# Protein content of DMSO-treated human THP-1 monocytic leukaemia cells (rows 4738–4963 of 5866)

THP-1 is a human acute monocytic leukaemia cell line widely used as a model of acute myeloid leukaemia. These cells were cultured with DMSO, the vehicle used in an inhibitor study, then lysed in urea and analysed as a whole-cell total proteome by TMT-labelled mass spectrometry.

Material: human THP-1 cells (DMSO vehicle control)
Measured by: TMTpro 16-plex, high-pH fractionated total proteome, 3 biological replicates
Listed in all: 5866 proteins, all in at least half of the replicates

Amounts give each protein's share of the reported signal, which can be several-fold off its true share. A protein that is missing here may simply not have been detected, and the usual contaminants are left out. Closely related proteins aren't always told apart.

| rank | gene | accession | description | amount (ppm) |
| --- | --- | --- | --- | --- |
| 4738 | CARS2 | Q9HA77 | Probable cysteine--tRNA ligase, mitochondrial | 18 |
| 4739 | SBF1 | O95248 | Myotubularin-related protein 5 | 18 |
| 4740 | XIAP | P98170 | E3 ubiquitin-protein ligase XIAP | 18 |
| 4741 | URGCP | Q8TCY9 | Up-regulator of cell proliferation | 18 |
| 4742 | RAB31 | Q13636 | Ras-related protein Rab-31 | 18 |
| 4743 | ZBTB14 | O43829 | Zinc finger and BTB domain-containing protein 14 | 18 |
| 4744 | RSPRY1 | Q96DX4 | RING finger and SPRY domain-containing protein 1 | 18 |
| 4745 | IRF2 | P14316 | Interferon regulatory factor 2 | 18 |
| 4746 | SCRN1 | Q12765 | Secernin-1 | 18 |
| 4747 | LIMD1 | Q9UGP4 | LIM domain-containing protein 1 | 18 |
| 4748 | CRYBG1 | Q9Y4K1 | Beta/gamma crystallin domain-containing protein 1 | 17 |
| 4749 | PHKA1 | P46020 | Phosphorylase b kinase regulatory subunit alpha, skeletal muscle isoform | 17 |
| 4750 | NEDD1 | Q8NHV4 | Protein NEDD1 | 17 |
| 4751 | ABHD15 | Q6UXT9 | Protein ABHD15 | 17 |
| 4752 | CNOT6L | Q96LI5 | CCR4-NOT transcription complex subunit 6-like | 17 |
| 4753 | EFNB1 | P98172 | Ephrin-B1 | 17 |
| 4754 | ZNF684 | Q5T5D7 | Zinc finger protein 684 | 17 |
| 4755 | BET1L | Q9NYM9 | BET1-like protein | 17 |
| 4756 | ATRN | O75882 | Attractin | 17 |
| 4757 | ATPAF2 | Q8N5M1 | ATP synthase mitochondrial F1 complex assembly factor 2 | 17 |
| 4758 | GTPBP8 | Q8N3Z3 | GTP-binding protein 8 | 17 |
| 4759 | VPS54 | Q9P1Q0 | Vacuolar protein sorting-associated protein 54 | 17 |
| 4760 | DPY19L1 | Q2PZI1 | Protein C-mannosyl-transferase DPY19L1 | 17 |
| 4761 | SERINC1 | Q9NRX5 | Serine incorporator 1 | 17 |
| 4762 | EPB41 | P11171 | Protein 4.1 | 17 |
| 4763 | MBD4 | O95243 | Methyl-CpG-binding domain protein 4 | 17 |
| 4764 | NDUFAF1 | Q9Y375 | Complex I intermediate-associated protein 30, mitochondrial | 17 |
| 4765 | GTF2A2 | P52657 | Transcription initiation factor IIA subunit 2 | 17 |
| 4766 | MRPL33 | O75394 | Large ribosomal subunit protein bL33m | 17 |
| 4767 | TRIM36 | Q9NQ86 | E3 ubiquitin-protein ligase TRIM36 | 17 |
| 4768 | CXXC1 | Q9P0U4 | CXXC-type zinc finger protein 1 | 17 |
| 4769 | BLOC1S4 | Q9NUP1 | Biogenesis of lysosome-related organelles complex 1 subunit 4 | 17 |
| 4770 | ITM2C | Q9NQX7 | Integral membrane protein 2C | 17 |
| 4771 | FBXO30 | Q8TB52 | F-box only protein 30 | 17 |
| 4772 | SMYD2 | Q9NRG4 | N-lysine methyltransferase SMYD2 | 17 |
| 4773 | RETREG2 | Q8NC44 | Reticulophagy regulator 2 | 17 |
| 4774 | APOBEC3B | Q9UH17 | DNA dC->dU-editing enzyme APOBEC-3B | 17 |
| 4775 | GALNS | P34059 | N-acetylgalactosamine-6-sulfatase | 17 |
| 4776 | SPAG1 | Q07617 | Sperm-associated antigen 1 | 17 |
| 4777 | NFS1 | Q9Y697 | Cysteine desulfurase | 17 |
| 4778 | TOR1B | O14657 | Torsin-1B | 17 |
| 4779 | ANKRD54 | Q6NXT1 | Ankyrin repeat domain-containing protein 54 | 17 |
| 4780 | ANKZF1 | Q9H8Y5 | tRNA endonuclease ANKZF1 | 17 |
| 4781 | MCAT | Q8IVS2 | Malonyl-CoA-acyl carrier protein transacylase, mitochondrial | 17 |
| 4782 | NUDT16 | Q96DE0 | U8 snoRNA-decapping enzyme | 17 |
| 4783 | RAD17 | O75943 | Cell cycle checkpoint protein RAD17 | 17 |
| 4784 | NDRG1 | Q92597 | Protein NDRG1 | 17 |
| 4785 | NUBPL | Q8TB37 | Iron-sulfur cluster transfer protein NUBPL | 17 |
| 4786 | SLC27A3 | Q5K4L6 | Long-chain fatty acid transport protein 3 | 17 |
| 4787 | COX15 | Q7KZN9 | Heme A synthase COX15 | 17 |
| 4788 | ARNT | P27540 | Aryl hydrocarbon receptor nuclear translocator | 17 |
| 4789 | SH2B2 | O14492 | SH2B adapter protein 2 | 17 |
| 4790 | TMED3 | Q9Y3Q3 | Transmembrane emp24 domain-containing protein 3 | 17 |
| 4791 | BTBD9 | Q96Q07 | BTB/POZ domain-containing protein 9 | 17 |
| 4792 | PRKACB | P22694 | cAMP-dependent protein kinase catalytic subunit beta | 17 |
| 4793 | BLOC1S3 | Q6QNY0 | Biogenesis of lysosome-related organelles complex 1 subunit 3 | 17 |
| 4794 | IBTK | Q9P2D0 | Inhibitor of Bruton tyrosine kinase | 17 |
| 4795 | CD38 | P28907 | ADP-ribosyl cyclase/cyclic ADP-ribose hydrolase 1 | 17 |
| 4796 | LRRFIP2 | Q9Y608 | Leucine-rich repeat flightless-interacting protein 2 | 17 |
| 4797 | TIMM29 | Q9BSF4 | Mitochondrial import inner membrane translocase subunit Tim29 | 17 |
| 4798 | ACTN2 | P35609 | Alpha-actinin-2 | 17 |
| 4799 | LPXN | O60711 | Leupaxin | 17 |
| 4800 | EIF1B | O60739 | Eukaryotic translation initiation factor 1b | 17 |
| 4801 | GTF2H4 | Q92759 | General transcription factor IIH subunit 4 | 17 |
| 4802 | VTI1B | Q9UEU0 | Vesicle transport through interaction with t-SNAREs homolog 1B | 17 |
| 4803 | KANK2 | Q63ZY3 | KN motif and ankyrin repeat domain-containing protein 2 | 17 |
| 4804 | MRPS15 | P82914 | Small ribosomal subunit protein uS15m | 17 |
| 4805 | TM9SF1 | O15321 | Transmembrane 9 superfamily member 1 | 17 |
| 4806 | CD84 | Q9UIB8 | SLAM family member 5 | 17 |
| 4807 | NCK2 | O43639 | Cytoplasmic protein NCK2 | 17 |
| 4808 | ELOA | Q14241 | Elongin-A | 16 |
| 4809 | NPC1 | O15118 | NPC intracellular cholesterol transporter 1 | 16 |
| 4810 | SETD7 | Q8WTS6 | Histone-lysine N-methyltransferase SETD7 | 16 |
| 4811 | VPS26C | O14972 | Vacuolar protein sorting-associated protein 26C | 16 |
| 4812 | SLC44A1 | Q8WWI5 | Choline transporter-like protein 1 | 16 |
| 4813 | CNOT6 | Q9ULM6 | CCR4-NOT transcription complex subunit 6 | 16 |
| 4814 | ACSL5 | Q9ULC5 | Long-chain-fatty-acid--CoA ligase 5 | 16 |
| 4815 | NR2C2 | P49116 | Nuclear receptor subfamily 2 group C member 2 | 16 |
| 4816 | HDAC3 | O15379 | Histone deacetylase 3 | 16 |
| 4817 | SH3BP5L | Q7L8J4 | SH3 domain-binding protein 5-like | 16 |
| 4818 | RAD9A | Q99638 | Cell cycle checkpoint control protein RAD9A | 16 |
| 4819 | SMYD5 | Q6GMV2 | Protein-lysine N-trimethyltransferase SMYD5 | 16 |
| 4820 | TGS1 | Q96RS0 | Trimethylguanosine synthase | 16 |
| 4821 | ARHGAP27 | Q6ZUM4 | Rho GTPase-activating protein 27 | 16 |
| 4822 | SORBS3 | O60504 | Vinexin | 16 |
| 4823 | PKNOX1 | P55347 | Homeobox protein PKNOX1 | 16 |
| 4824 | BCAS3 | Q9H6U6 | BCAS3 microtubule associated cell migration factor | 16 |
| 4825 | KNSTRN | Q9Y448 | Small kinetochore-associated protein | 16 |
| 4826 | HPS3 | Q969F9 | BLOC-2 complex member HPS3 | 16 |
| 4827 | CENPU | Q71F23 | Centromere protein U | 16 |
| 4828 | MYO5A | Q9Y4I1 | Unconventional myosin-Va | 16 |
| 4829 | TUT7 | Q5VYS8 | Terminal uridylyltransferase 7 | 16 |
| 4830 | GPS2 | Q13227 | G protein pathway suppressor 2 | 16 |
| 4831 | FMC1 | Q96HJ9 | Protein FMC1 homolog | 16 |
| 4832 | NKX2-4 | Q9H2Z4 | Homeobox protein Nkx-2.4 | 16 |
| 4833 | TMEM97 | Q5BJF2 | Sigma intracellular receptor 2 | 16 |
| 4834 | PLA2G15 | Q8NCC3 | Lysosomal phospholipase A and acyltransferase | 16 |
| 4835 | NOPCHAP1 | Q8N5I9 | NOP protein chaperone 1 | 16 |
| 4836 | RAD54L2 | Q9Y4B4 | Helicase ARIP4 | 16 |
| 4837 | MED30 | Q96HR3 | Mediator of RNA polymerase II transcription subunit 30 | 16 |
| 4838 | TTC38 | Q5R3I4 | Tetratricopeptide repeat protein 38 | 16 |
| 4839 | SESN3 | P58005 | Sestrin-3 | 16 |
| 4840 | HSPA1L | P34931 | Heat shock 70 kDa protein 1-like | 16 |
| 4841 | CHMP6 | Q96FZ7 | Charged multivesicular body protein 6 | 16 |
| 4842 | LPGAT1 | Q92604 | Acyl-CoA:lysophosphatidylglycerol acyltransferase 1 | 16 |
| 4843 | MTBP | Q96DY7 | Mdm2-binding protein | 16 |
| 4844 | REXO2 | Q9Y3B8 | Oligoribonuclease, mitochondrial | 16 |
| 4845 | FLYWCH2 | Q96CP2 | FLYWCH family member 2 | 16 |
| 4846 | EXOSC4 | Q9NPD3 | Exosome complex component RRP41 | 16 |
| 4847 | FLVCR1 | Q9Y5Y0 | Choline/ethanolamine transporter FLVCR1 | 16 |
| 4848 | NSUN4 | Q96CB9 | 5-cytosine rRNA methyltransferase NSUN4 | 16 |
| 4849 | IMPACT | Q9P2X3 | Protein IMPACT | 16 |
| 4850 | PXN | P49023 | Paxillin | 16 |
| 4851 | LGALS3 | P17931 | Galectin-3 | 16 |
| 4852 | DENND4C | Q5VZ89 | DENN domain-containing protein 4C | 16 |
| 4853 | PTCD1 | O75127 | Pentatricopeptide repeat-containing protein 1, mitochondrial | 16 |
| 4854 | SLC25A32 | Q9H2D1 | Solute carrier family 25 member 32 | 16 |
| 4855 | PINX1 | Q96BK5 | PIN2/TERF1-interacting telomerase inhibitor 1 | 16 |
| 4856 | TMED1 | Q13445 | Transmembrane emp24 domain-containing protein 1 | 16 |
| 4857 | FAM111B | Q6SJ93 | Serine protease FAM111B | 16 |
| 4858 | MRPS33 | Q9Y291 | Small ribosomal subunit protein mS33 | 16 |
| 4859 | CEP78 | Q5JTW2 | Centrosomal protein of 78 kDa | 16 |
| 4860 | ARHGAP25 | P42331 | Rho GTPase-activating protein 25 | 16 |
| 4861 | GRK6 | P43250 | G protein-coupled receptor kinase 6 | 16 |
| 4862 | MKRN1 | Q9UHC7 | E3 ubiquitin-protein ligase makorin-1 | 16 |
| 4863 | RPP14 | O95059 | Ribonuclease P protein subunit p14 | 16 |
| 4864 | SLC25A20 | O43772 | Mitochondrial carnitine/acylcarnitine carrier protein | 16 |
| 4865 | SP110 | Q9HB58 | Sp110 nuclear body protein | 16 |
| 4866 | RASA2 | Q15283 | Ras GTPase-activating protein 2 | 16 |
| 4867 | AP3S2 | P59780 | AP-3 complex subunit sigma-2 | 16 |
| 4868 | TCF12 | Q99081 | Transcription factor 12 | 16 |
| 4869 | BRIP1 | Q9BX63 | Fanconi anemia group J protein | 15 |
| 4870 | GINS3 | Q9BRX5 | DNA replication complex GINS protein PSF3 | 15 |
| 4871 | COMMD8 | Q9NX08 | COMM domain-containing protein 8 | 15 |
| 4872 | GLDC | P23378 | Glycine dehydrogenase (decarboxylating), mitochondrial | 15 |
| 4873 | RASSF5 | Q8WWW0 | Ras association domain-containing protein 5 | 15 |
| 4874 | UCKL1 | Q9NWZ5 | Uridine-cytidine kinase-like 1 | 15 |
| 4875 | KAT5 | Q92993 | Histone acetyltransferase KAT5 | 15 |
| 4876 | GFI1 | Q99684 | Zinc finger protein Gfi-1 | 15 |
| 4877 | DTNA | Q9Y4J8 | Dystrobrevin alpha | 15 |
| 4878 | TRMU | O75648 | Mitochondrial tRNA-specific 2-thiouridylase 1 | 15 |
| 4879 | ACYP2 | P14621 | Acylphosphatase-2 | 15 |
| 4880 | CUTC | Q9NTM9 | Copper homeostasis protein cutC homolog | 15 |
| 4881 | TAGLN3 | Q9UI15 | Transgelin-3 | 15 |
| 4882 | MED4 | Q9NPJ6 | Mediator of RNA polymerase II transcription subunit 4 | 15 |
| 4883 | TUBB4A | P04350 | Tubulin beta-4A chain | 15 |
| 4884 | C2orf49 | Q9BVC5 | Ashwin | 15 |
| 4885 | RRN3 | Q9NYV6 | RNA polymerase I-specific transcription initiation factor RRN3 | 15 |
| 4886 | NME3 | Q13232 | Nucleoside diphosphate kinase 3 | 15 |
| 4887 | PLCH1 | Q4KWH8 | 1-phosphatidylinositol 4,5-bisphosphate phosphodiesterase eta-1 | 15 |
| 4888 | LIX1L | Q8IVB5 | LIX1-like protein | 15 |
| 4889 | RRAGA | Q7L523 | Ras-related GTP-binding protein A | 15 |
| 4890 | POP7 | O75817 | Ribonuclease P protein subunit p20 | 15 |
| 4891 | BANP | Q8N9N5 | Protein BANP | 15 |
| 4892 | CENPH | Q9H3R5 | Centromere protein H | 15 |
| 4893 | DCAKD | Q8WVC6 | Dephospho-CoA kinase domain-containing protein | 15 |
| 4894 | AGAP3 | Q96P47 | Arf-GAP with GTPase, ANK repeat and PH domain-containing protein 3 | 15 |
| 4895 | CLK1 | P49759 | Dual specificity protein kinase CLK1 | 15 |
| 4896 | POLR3K | Q9Y2Y1 | DNA-directed RNA polymerase III subunit RPC10 | 15 |
| 4897 | ARAF | P10398 | Serine/threonine-protein kinase A-Raf | 15 |
| 4898 | TCTN3 | Q6NUS6 | Tectonic-3 | 15 |
| 4899 | XYLB | O75191 | Xylulose kinase | 15 |
| 4900 | BLTP2 | Q14667 | Bridge-like lipid transfer protein family member 2 | 15 |
| 4901 | PEX3 | P56589 | Peroxisomal biogenesis factor 3 | 15 |
| 4902 | WASHC3 | Q9Y3C0 | WASH complex subunit 3 | 15 |
| 4903 | TCEAL4 | Q96EI5 | Transcription elongation factor A protein-like 4 | 15 |
| 4904 | WDFY2 | Q96P53 | WD repeat and FYVE domain-containing protein 2 | 15 |
| 4905 | ZNF330 | Q9Y3S2 | Zinc finger protein 330 | 15 |
| 4906 | ENPP4 | Q9Y6X5 | Bis(5'-adenosyl)-triphosphatase ENPP4 | 15 |
| 4907 | KCNN2 | Q9H2S1 | Small conductance calcium-activated potassium channel protein 2 | 15 |
| 4908 | PFKFB3 | Q16875 | 6-phosphofructo-2-kinase/fructose-2,6-bisphosphatase 3 | 15 |
| 4909 | ADGRL3 | Q9HAR2 | Adhesion G protein-coupled receptor L3 | 15 |
| 4910 | UBE2J2 | Q8N2K1 | Ubiquitin-conjugating enzyme E2 J2 | 15 |
| 4911 | WDR76 | Q9H967 | WD repeat-containing protein 76 | 15 |
| 4912 | HDDC3 | Q8N4P3 | Guanosine-3',5'-bis(diphosphate) 3'-pyrophosphohydrolase MESH1 | 15 |
| 4913 | TMEM14C | Q9P0S9 | Transmembrane protein 14C | 15 |
| 4914 | B3GAT3 | O94766 | Galactosylgalactosylxylosylprotein 3-beta-glucuronosyltransferase 3 | 15 |
| 4915 | ASAP2 | O43150 | Arf-GAP with SH3 domain, ANK repeat and PH domain-containing protein 2 | 15 |
| 4916 | TRIM22 | Q8IYM9 | E3 ubiquitin-protein ligase TRIM22 | 15 |
| 4917 | TTYH3 | Q9C0H2 | Protein tweety homolog 3 | 15 |
| 4918 | RNF2 | Q99496 | E3 ubiquitin-protein ligase RING2 | 15 |
| 4919 | PDXP | Q96GD0 | Chronophin | 15 |
| 4920 | ZFPL1 | O95159 | Zinc finger protein-like 1 | 15 |
| 4921 | COP1 | Q8NHY2 | E3 ubiquitin-protein ligase COP1 | 15 |
| 4922 | MTFR1 | Q15390 | Mitochondrial fission regulator 1 | 15 |
| 4923 | TAF12 | Q16514 | Transcription initiation factor TFIID subunit 12 | 15 |
| 4924 | ASCC1 | Q8N9N2 | Activating signal cointegrator 1 complex subunit 1 | 15 |
| 4925 | SSBP3 | Q9BWW4 | Single-stranded DNA-binding protein 3 | 15 |
| 4926 | TMEM141 | Q96I45 | Transmembrane protein 141 | 15 |
| 4927 | TP53I3 | Q53FA7 | Quinone oxidoreductase PIG3 | 15 |
| 4928 | AGMAT | Q9BSE5 | Guanidino acid hydrolase, mitochondrial | 15 |
| 4929 | CDCA7L | Q96GN5 | Cell division cycle-associated 7-like protein | 15 |
| 4930 | PDP1 | Q9P0J1 | [Pyruvate dehydrogenase [acetyl-transferring]]-phosphatase 1, mitochondrial | 15 |
| 4931 | CEP41 | Q9BYV8 | Centrosomal protein of 41 kDa | 15 |
| 4932 | DUSP9 | Q99956 | Dual specificity protein phosphatase 9 | 15 |
| 4933 | COG8 | Q96MW5 | Conserved oligomeric Golgi complex subunit 8 | 15 |
| 4934 | TTC19 | Q6DKK2 | Tetratricopeptide repeat protein 19, mitochondrial | 15 |
| 4935 | SLC16A7 | O60669 | Monocarboxylate transporter 2 | 15 |
| 4936 | SZRD1 | Q7Z422 | SUZ RNA-binding domain-containing | 15 |
| 4937 | KDM4B | O94953 | Lysine-specific demethylase 4B | 15 |
| 4938 | GATD1 | Q8NB37 | Glutamine amidotransferase-like class 1 domain-containing protein 1 | 15 |
| 4939 | CRELD1 | Q96HD1 | Protein disulfide isomerase CRELD1 | 15 |
| 4940 | FLCN | Q8NFG4 | Folliculin | 15 |
| 4941 | SCAMP2 | O15127 | Secretory carrier-associated membrane protein 2 | 15 |
| 4942 | GALNT1 | Q10472 | Polypeptide N-acetylgalactosaminyltransferase 1 | 15 |
| 4943 | HDAC9 | Q9UKV0 | Histone deacetylase 9 | 15 |
| 4944 | RNF14 | Q9UBS8 | E3 ubiquitin-protein ligase RNF14 | 15 |
| 4945 | MCM10 | Q7L590 | Protein MCM10 homolog | 15 |
| 4946 | EXO1 | Q9UQ84 | Exonuclease 1 | 15 |
| 4947 | COMMD5 | Q9GZQ3 | COMM domain-containing protein 5 | 15 |
| 4948 | NUCB1 | Q02818 | Nucleobindin-1 | 14 |
| 4949 | TRNT1 | Q96Q11 | CCA tRNA nucleotidyltransferase 1, mitochondrial | 14 |
| 4950 | PRMT9 | Q6P2P2 | Protein arginine N-methyltransferase 9 | 14 |
| 4951 | ZNF618 | Q5T7W0 | Zinc finger protein 618 | 14 |
| 4952 | APOBEC3G | Q9HC16 | DNA dC->dU-editing enzyme APOBEC-3G | 14 |
| 4953 | ZNF24 | P17028 | Zinc finger protein 24 | 14 |
| 4954 | NRDE2 | Q9H7Z3 | Nuclear exosome regulator NRDE2 | 14 |
| 4955 | TOR4A | Q9NXH8 | Torsin-4A | 14 |
| 4956 | NUDT4 | Q9NZJ9 | Diphosphoinositol polyphosphate phosphohydrolase 2 | 14 |
| 4957 | VKORC1L1 | Q8N0U8 | Vitamin K epoxide reductase complex subunit 1-like protein 1 | 14 |
| 4958 | EAF1 | Q96JC9 | ELL-associated factor 1 | 14 |
| 4959 | KCNK5 | O95279 | Potassium channel subfamily K member 5 | 14 |
| 4960 | BAK1 | Q16611 | Bcl-2 homologous antagonist/killer | 14 |
| 4961 | CIAO2A | Q9H5X1 | Cytosolic iron-sulfur assembly component 2A | 14 |
| 4962 | FOXP2 | O15409 | Forkhead box protein P2 | 14 |
| 4963 | TMEM11 | P17152 | Transmembrane protein 11, mitochondrial | 14 |